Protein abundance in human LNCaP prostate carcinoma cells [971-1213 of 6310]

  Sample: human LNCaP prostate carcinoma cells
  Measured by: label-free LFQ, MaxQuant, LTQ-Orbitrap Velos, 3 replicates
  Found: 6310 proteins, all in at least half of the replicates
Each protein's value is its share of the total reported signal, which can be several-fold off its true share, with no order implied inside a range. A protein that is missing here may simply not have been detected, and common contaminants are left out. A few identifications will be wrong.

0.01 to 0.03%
  AACS
  ABCC1
  ABHD14B
  ACACA
  ACADSB
  ACO1
  ACSM3
  ACTC1/ACTA1
  ADNP
  AGK
  AGO2
  ANXA11
  ANXA7
  AQR
  ARL8A
  ARVCF
  ATP5MK
  ATP6V0D1
  ATP6V1B2
  ATP6V1E1
  ATRX
  ATXN10
  BAZ1B
  BMS1
  BPNT2
  BUB3
  BZW2
  CAB39
  CALU
  CAP1
  CBS
  CD81
  CDC37
  CEBPZ
  CHORDC1
  CLIC4
  CMBL
  COPS4
  COPS6
  COX5A
  CRYZ
  CSDE1
  CSRP1
  CSTF3
  CTTN
  CUL5
  CYB5R3
  CYFIP1
  DAZAP1
  DDX23
  DDX39B
  DECR1
  DGLUCY
  DHCR24
  DNAJC3
  DNAJC8
  DNM2
  DPM1
  EARS2
  EEF1E1
  EIF3E
  ELAVL1
  ELMOD2
  EPHX2
  EXOSC10
  FAM162A
  FBL
  FKBP10
  FKBP2
  FLII
  FLOT1
  FLOT2
  FUBP1
  FUBP3
  GBE1
  GDPD1
  GFUS
  GLB1
  GPX1
  HACD3
  HEXA
  HIBCH
  HMOX2
  HNRNPH3
  HSDL2
  HSP90AB4P
  IDE
  KGD4
  KPNA4
  L2HGDH
  LACTB2
  LAMTOR1
  LAMTOR3
  LANCL1
  LPP
  MACF1
  MAN2B1
  MAP2K2
  MAPK1
  MCM3
  MCM4
  MCM6
  MDN1
  MECR
  METAP1
  MLYCD
  MMAB
  MMUT
  MRPL13
  MRPL15
  MRPL19
  MRPL20
  MRPL3
  MRPL40
  MRPL42
  MRPL45
  MRPS10
  MRPS17
  MRPS22
  MRPS7
  MRPS9
  MSN
  MTARC1
  MTHFD2
  MYL6
  NAA10
  NDUFB1
  NDUFB10
  NDUFC2
  NDUFV3
  NME3
  NOC4L
  NQO1
  NRP1
  NT5C2
  NT5DC2
  NUDT2
  NUP133
  NUP160
  OCIAD2
  OXSR1
  PACSIN2
  PAFAH1B1
  PALS2
  PAM16
  PARN
  PCBD1
  PCNA
  PDXDC1
  PGM3
  PGRMC1
  PICALM
  PMM2
  PNPT1
  POLR1A
  POR
  PPIF
  PPM1G
  PPP1CB
  PPP6R3
  PREP
  PRKACA
  PRMT5
  PRPF40A
  PSMB1
  PSMB2
  PSMB4
  PSMB5
  PSMC1
  PTCD1
  PTGR2
  PURA
  PWP1
  QSOX2
  RAB1B/RAB1C
  RAB2A
  RABGAP1
  RDX
  RNASET2
  RPA1
  RPA3
  RPL10/RPL10L
  RPL11
  RPL21
  RPL28
  RPRD1A
  RPS16
  RPS24
  RPS6
  RPS6KA3
  RRM1
  RRS1
  SAE1
  SAR1A
  SCFD1
  SDF4
  SEH1L
  SEPTIN11
  SEPTIN2
  SEPTIN7
  SFXN2
  SH3GLB2
  SIAE
  SLC1A5
  SLC44A2
  SLC7A2
  SNRPA1
  SNRPE
  SNX2
  SRP9
  SRSF9
  SSRP1
  STK39
  SUN2
  SYNE2
  TFRC
  THEM6
  THOP1
  THUMPD1
  THYN1
  TIMM23B/TIMM23
  TM7SF2
  TNPO2
  TOP2B
  TPM2
  TSPO
  TUBGCP2
  TXNRD1
  U2SURP
  UBE2I
  UBE2L3
  UBE2M
  UBE3C
  UCHL3
  UQCRFS1/UQCRFS1P1
  USP39
  USP9X
  UTP18
  WARS2
  WDR3
  WRNIP1
  XPNPEP1
  XPO5